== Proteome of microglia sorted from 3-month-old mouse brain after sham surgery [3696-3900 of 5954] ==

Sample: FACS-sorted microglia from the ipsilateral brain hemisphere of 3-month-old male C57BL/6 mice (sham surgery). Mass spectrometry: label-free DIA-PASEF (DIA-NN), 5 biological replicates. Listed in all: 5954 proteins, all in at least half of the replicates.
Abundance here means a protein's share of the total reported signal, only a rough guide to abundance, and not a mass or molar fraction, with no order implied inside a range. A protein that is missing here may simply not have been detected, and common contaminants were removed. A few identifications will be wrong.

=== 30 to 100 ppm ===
gene	name
Aagab	Alpha- and gamma-adaptin-binding protein p34
Foxj3	Forkhead box protein J3
Iqgap1	Ras GTPase-activating-like protein IQGAP1
Mrps9	Small ribosomal subunit protein uS9m
Utp14a	U3 small nucleolar RNA-associated protein 14 homolog A

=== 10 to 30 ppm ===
gene	name
Abhd6	Monoacylglycerol lipase ABHD6
Abraxas1	BRCA1-A complex subunit Abraxas 1
Acsl6	Long-chain-fatty-acid--CoA ligase 6
Adam17	Disintegrin and metalloproteinase domain-containing protein 17
Adissp	Adipose-secreted signaling protein
Ahdc1	Transcription factor Gibbin
Alg13	UDP-N-acetylglucosamine transferase subunit ALG13
Amfr	E3 ubiquitin-protein ligase AMFR
Amph	Amphiphysin
Angel2	Protein angel homolog 2
Ap3s2	AP-3 complex subunit sigma-2
Arap3	Arf-GAP with Rho-GAP domain, ANK repeat and PH domain-containing protein 3
Arfrp1	ADP-ribosylation factor-related protein 1
Arhgef40	Rho guanine nucleotide exchange factor 40
Asap1	Arf-GAP with SH3 domain, ANK repeat and PH domain-containing protein 1
Atf2	Cyclic AMP-dependent transcription factor ATF-2
Atf7	Cyclic AMP-dependent transcription factor ATF-7
Atg4b	Cysteine protease ATG4B
Atn1	Atrophin-1
Atxn1l	Ataxin-1-like
Bag3	BAG family molecular chaperone regulator 3
Bccip	BRCA2 and CDKN1A-interacting protein
Bloc1s3	Biogenesis of lysosome-related organelles complex 1 subunit 3
Bop1	Ribosome biogenesis protein BOP1
Brd2	Bromodomain-containing protein 2
Bst2	Bone marrow stromal antigen 2
Bud23	18S rRNA (guanine-N(7))-methyltransferase
Ca4	Carbonic anhydrase 4
Cabin1	Calcineurin-binding protein cabin-1
Cald1	Caldesmon 1
Carhsp1	Calcium-regulated heat stable protein 1
Carm1	Histone-arginine methyltransferase CARM1
Cep68	Centrosomal protein of 68 kDa
Chchd6	MICOS complex subunit Mic25
Chordc1	Cysteine and histidine-rich domain-containing protein 1
Clstn1	Calsyntenin-1
Cnot2	CCR4-NOT transcription complex subunit 2
Cnot4	CCR4-NOT transcription complex subunit 4
Cog2	Conserved oligomeric Golgi complex subunit 2
Coq3	Ubiquinone biosynthesis O-methyltransferase, mitochondrial
Cox7a2l	Cytochrome c oxidase subunit 7A2-like, mitochondrial
Cpd	Carboxypeptidase D
Cpne6	Copine-6
Ctc1	CST complex subunit CTC1
Ctnna1	Catenin alpha-1
Dbr1	Lariat debranching enzyme
Dctn5	Dynactin subunit 5
Dctn6	Dynactin subunit 6
Ddx18	ATP-dependent RNA helicase DDX18
Ddx27	Probable ATP-dependent RNA helicase DDX27
Dennd4a	DENN domain containing 4A
Eif2a	Eukaryotic translation initiation factor 2A
Eif4ebp2	Eukaryotic translation initiation factor 4E-binding protein 2
Epn2	Epsin-2
Exoc1	Exocyst complex component 1
Faim	Fas apoptotic inhibitory molecule 1
Fam177a1	Protein FAM177A1
Fam20b	Glycosaminoglycan xylosylkinase
Fbxo2	F-box only protein 2
Flii	Protein flightless-1 homolog
Fmr1	Fragile X messenger ribonucleoprotein 1
Fndc3b	Fibronectin type III domain-containing protein 3B
Gbp2	Guanylate-binding protein 2
Gbp3	Guanylate-binding protein 3
Gcdh	Glutaryl-CoA dehydrogenase, mitochondrial
Ggps1	Geranylgeranyl pyrophosphate synthase
Git1	ARF GTPase-activating protein GIT1
Gle1	mRNA export factor GLE1
Gng7	Guanine nucleotide-binding protein G(I)/G(S)/G(O) subunit gamma-7
Golga7	Golgin subfamily A member 7
Gpaa1	GPI-anchor transamidase component GPAA1
Gtf3c1	General transcription factor 3C polypeptide 1
Hddc2	5'-deoxynucleotidase HDDC2
Heatr5a	HEAT repeat-containing protein 5A
Homer3	Homer protein homolog 3
Hsdl1	Inactive hydroxysteroid dehydrogenase-like protein 1
Hspa1l	Heat shock 70 kDa protein 1-like
Hyi	Putative hydroxypyruvate isomerase
Ints1	Integrator complex subunit 1
Isg15	Ubiquitin-like protein ISG15
Itih2	Inter-alpha-trypsin inhibitor heavy chain H2
Itprid2	Protein ITPRID2
Jade2	E3 ubiquitin-protein ligase Jade-2
Kdm3a	Lysine-specific demethylase 3A
Kiaa0319l	Dyslexia-associated protein KIAA0319-like protein
Kif13a	Kinesin-like protein KIF13A
Krt18	Keratin, type I cytoskeletal 18
L2hgdh	L-2-hydroxyglutarate dehydrogenase, mitochondrial
Lmf1	Lipase maturation factor 1
Mad2l1bp	MAD2L1-binding protein
Mcee	Methylmalonyl-CoA epimerase, mitochondrial
Mcu	Calcium uniporter protein, mitochondrial
Mms19	MMS19 nucleotide excision repair protein homolog
Mrpl39	Large ribosomal subunit protein mL39
Mrpl45	Large ribosomal subunit protein mL45
Mrpl46	Large ribosomal subunit protein mL46
Mrrf	Ribosome-recycling factor, mitochondrial
Msh6	DNA mismatch repair protein Msh6
Msl1	Male-specific lethal 1 homolog
Msl3	MSL complex subunit 3
Mtmr6	Phosphatidylinositol-3,5-bisphosphate 3-phosphatase MTMR6
Mtr	Methionine synthase
Mtus1	Microtubule-associated tumor suppressor 1 homolog
Naa30	N-alpha-acetyltransferase 30
Nab2	NGFI-A-binding protein 2
Ncoa2	Nuclear receptor coactivator 2
Ncs1	Neuronal calcium sensor 1
Ndufaf4	NADH dehydrogenase [ubiquinone] 1 alpha subcomplex assembly factor 4
Nisch	Nischarin
Nkap	NF-kappa-B-activating protein
Nrbf2	Nuclear receptor-binding factor 2
Nsd3	Histone-lysine N-methyltransferase NSD3
Nsmce1	Non-structural maintenance of chromosomes element 1 homolog
Nsrp1	Nuclear speckle splicing regulatory protein 1
Ntmt1	N-terminal Xaa-Pro-Lys N-methyltransferase 1
Nubpl	Iron-sulfur cluster transfer protein NUBPL
Nup188	Nucleoporin NUP188
Ormdl2	ORM1-like protein 2
Paox	Peroxisomal N(1)-acetyl-spermine/spermidine oxidase
Parp14	Protein mono-ADP-ribosyltransferase PARP14
Pcf11	Pre-mRNA cleavage complex 2 protein Pcf11
Pes1	Pescadillo homolog
Phf2	Lysine-specific demethylase PHF2
Phf6	PHD finger protein 6
Pkig	cAMP-dependent protein kinase inhibitor gamma
Pnpo	Pyridoxine-5'-phosphate oxidase
Pof1b	Protein POF1B
Ppif	Peptidyl-prolyl cis-trans isomerase F, mitochondrial
Ppp2r5d	Serine/threonine-protein phosphatase 2A 56 kDa regulatory subunit
Prkce	Protein kinase C epsilon type
Prpsap1	Phosphoribosyl pyrophosphate synthase-associated protein 1
Pus10	tRNA pseudouridine synthase Pus10
Pygl	Glycogen phosphorylase, liver form
Rab12	Ras-related protein Rab-12
Rab29	Ras-related protein Rab-7L1
Rab39a	Ras-related protein Rab-39A
Rab3b	Ras-related protein Rab-3B
Rab4a	Ras-related protein Rab-4A
Ramac	RNA guanine-N7 methyltransferase activating subunit
Rbm12b2	RNA-binding protein 12B-B
Rdh14	Retinol dehydrogenase 14
Rfxap	Regulatory factor X-associated protein
Rnf25	E3 ubiquitin-protein ligase RNF25
Rpe	Ribulose-phosphate 3-epimerase
Scamp2	Secretory carrier-associated membrane protein 2
Septin9	Septin-9
Sidt2	SID1 transmembrane family member 2
Slc27a4	Long-chain fatty acid transport protein 4
Slc38a10	Solute carrier family 38 member 10
Sncg	Gamma-synuclein
Soat1	Sterol O-acyltransferase 1
Sqstm1	Sequestosome-1
Srcap	Snf2-related CREBBP activator protein
Srpra	Signal recognition particle receptor subunit alpha
Stx2	Syntaxin-2
Synj1	Synaptojanin-1
Taco1	Translational activator of cytochrome c oxidase 1
Tada3	Transcriptional adapter 3
Tap2	Antigen peptide transporter 2
Tbcd	Tubulin-specific chaperone D
Tbpl1	TATA box-binding protein-like 1
Terf1	Telomeric repeat-binding factor 1
Tes	Testin
Timm23	Mitochondrial import inner membrane translocase subunit Tim23
Tle4	Transducin-like enhancer protein 4
Tlr2	Toll-like receptor 2
Tmem209	Transmembrane protein 209
Tmem63a	Mechanosensitive cation channel TMEM63A
Tmlhe	Trimethyllysine dioxygenase, mitochondrial
Tnrc6b	Trinucleotide repeat-containing gene 6B protein
Tomm20	Mitochondrial import receptor subunit TOM20 homolog
Trafd1	TRAF-type zinc finger domain-containing protein 1
Tram1	Translocating chain-associated membrane protein 1
Trim36	E3 ubiquitin-protein ligase Trim36
Trrap	Transformation/transcription domain-associated protein
Ube2q1	Ubiquitin-conjugating enzyme E2 Q1
Uckl1	Uridine-cytidine kinase-like 1
Use1	Vesicle transport protein USE1
Usf2	Upstream stimulatory factor 2
Usp4	Ubiquitin carboxyl-terminal hydrolase 4
Usp48	Ubiquitin carboxyl-terminal hydrolase 48
Vamp5	Vesicle-associated membrane protein 5
Virma	Protein virilizer homolog
Vps33b	Vacuolar protein sorting-associated protein 33B
Vps37c	Vacuolar protein sorting-associated protein 37C
Vps51	Vacuolar protein sorting-associated protein 51 homolog
Vrk2	Serine/threonine-protein kinase VRK2
Vwa8	von Willebrand factor A domain-containing protein 8
Washc4	WASH complex subunit 4
Wdr11	WD repeat-containing protein 11
Whr1	Winged helix repair factor 1
Xdh	Xanthine dehydrogenase/oxidase
Xrcc4	DNA repair protein XRCC4
Yars2	Tyrosine--tRNA ligase, mitochondrial
Ythdc1	YTH domain-containing protein 1
Zfp90	Zinc finger protein 90
Znf22	Zinc finger protein 22
Znf318	Zinc finger protein 318
Znf691	Zinc finger protein 691
Zscan26	Zinc finger and SCAN domain-containing protein 26